CST3 (Cystatin-C), Macaca mulatta

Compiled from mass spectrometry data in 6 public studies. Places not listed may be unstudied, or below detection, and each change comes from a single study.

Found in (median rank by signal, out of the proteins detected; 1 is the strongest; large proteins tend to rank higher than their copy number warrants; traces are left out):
* cerebrospinal fluid	rank 8 of 750 (1 study)
* seminal plasma	rank 16 of 1600 (1 study)
* thyroid gland	rank 39 of 5000 (1 study)
* pituitary gland	rank 66 of 7200 (1 study)
* aqueous humor	rank 11 of 170 (1 study)
* adrenal gland	rank 570 of 7100 (1 study)
* hypothalamus	rank 720 of 6100 (1 study)
* carotid artery	rank 710 of 4500 (1 study)
* entorhinal cortex	rank 420 of 1300 (1 study)
* primary visual cortex	rank 410 of 1200 (1 study)
* fallopian tube	rank 1000 of 6400 (1 study)
* hippocampus	rank 1000 of 5800 (1 study)
* stomach	rank 1100 of 6600 (1 study)
* ileocecum	rank 1100 of 5300 (1 study)
* supramarginal gyrus	rank 1200 of 6200 (1 study)
* aortic arch	rank 1100 of 4800 (1 study)
* superior temporal gyrus	rank 1200 of 6000 (1 study)
* facial skin	rank 940 of 3400 (1 study)
* kidney	rank 1200 of 5900 (1 study)
* ovary	rank 1100 of 4400 (1 study)
* cecum	rank 1400 of 6500 (1 study)
* frontal pole	rank 1400 of 6000 (1 study)
* uterus	rank 1300 of 4800 (1 study)
* lung	rank 1500 of 6200 (1 study)
* skin of back	rank 1500 of 5300 (1 study)
* duodenum	rank 1700 of 5900 (1 study)
* heart	rank 1300 of 3300 (1 study)
* femoral artery	rank 1400 of 3500 (1 study)
* femoral vein	rank 1400 of 3300 (1 study)
* thymus	rank 2400 of 6800 (1 study)
* pancreas	rank 2500 of 5300 (1 study)
* spleen	rank 2800 of 6400 (1 study)
* liver	rank 2500 of 4900 (1 study)

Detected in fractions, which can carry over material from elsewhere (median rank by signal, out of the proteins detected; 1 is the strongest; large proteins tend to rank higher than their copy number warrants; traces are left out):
* amniotic fluid, depleted of abundant proteins	rank 31 of 1300 (1 study)

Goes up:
* elderly (23-27 years) vs young adult (7-8 years) — aortic arch of female rhesus macaques — 1.7x (n=4)

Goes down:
* rejection ongoing vs surviving non-rejected graft — aqueous humor of rhesus macaques with porcine corneal xenografts — 3.1x (n=5)
* graft rejection vs surviving non-rejected graft — aqueous humor of rhesus macaques with porcine corneal xenografts — 6.8x (n=5)